# UBP9, Ubiquitin carboxyl-terminal hydrolase 9, Saccharomyces cerevisiae

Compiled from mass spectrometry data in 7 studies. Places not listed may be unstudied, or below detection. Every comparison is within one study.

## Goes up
• Saccharomyces cerevisiae BY4741 cells; 2 h glycerol at 37°C vs glucose, wild type: 1.9-fold (n=4)
• mitochondria isolated from Saccharomyces cerevisiae YPH499 cells; 37 °C vs 23 °C in wild type: 2.6-fold (n=4)

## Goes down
• Saccharomyces cerevisiae cells; 2 h recovery vs YPE growth, wild type: 3.5-fold (n=3)

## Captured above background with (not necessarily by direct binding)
• anti-HA pull-downs from Saccharomyces cerevisiae cell lysates; HA-PUB1 mutant N pull-down vs background control pull-down: 2.1-fold (n=5)
• cobalt-affinity pull-downs from UV-irradiated Saccharomyces cerevisiae W303 cells; His-Hsc82 pull-down vs untagged strain pull-down: quantified only in His-Hsc82 WT (n=3)

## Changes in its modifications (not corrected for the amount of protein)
• S7 phosphorylation (P39967): Saccharomyces cerevisiae cells grown in synthetic dextrose complete medium; rapamycin for 1 h vs untreated, in npr1 deletion cells: 1.5-fold higher (n=3)
• T719 phosphorylation (P39967): Saccharomyces cerevisiae cells grown in SD medium; 8 days of starvation vs exponential growth, both untreated: quantified only in day 8 untreated (n=3)